Mechanosensitive ion channel family protein (SAUSA300_0362) in Staphylococcus aureus [A0A0H2XJS2]

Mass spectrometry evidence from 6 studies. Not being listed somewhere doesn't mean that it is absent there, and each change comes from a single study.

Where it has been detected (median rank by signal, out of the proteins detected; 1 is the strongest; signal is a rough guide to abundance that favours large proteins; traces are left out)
cultured cells [rank 730 of 1900 (3 studies, 650 to 940)]

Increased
500 µM 2,2-dipyridyl (6 h) vs untreated — Staphylococcus aureus USA300 LAC wild-type cells grown in TSB — 1.5-fold (n=3)
6 µM L15 (5 h) vs DMSO — Staphylococcus aureus USA300 Lac (JE2) cells — 2.3-fold (n=4)
cefazolin (16 µg/mL) vs untreated — Staphylococcus aureus USA300 JE2 cultures in BHI broth — 1.8-fold (n=3)
growth on bovine serum vs growth on BHI — Staphylococcus aureus JE2 (MRSA) cultures grown on agar — 2.1-fold (n=5)
growth in milk vs growth on BHI — Staphylococcus aureus JE2 (MRSA) cultures grown on agar — 2-fold (n=5)

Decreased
6 h vs 3 h of growth — secreted proteins from Staphylococcus aureus USA300 LAC cultures grown in TSB — 1.7-fold (n=4)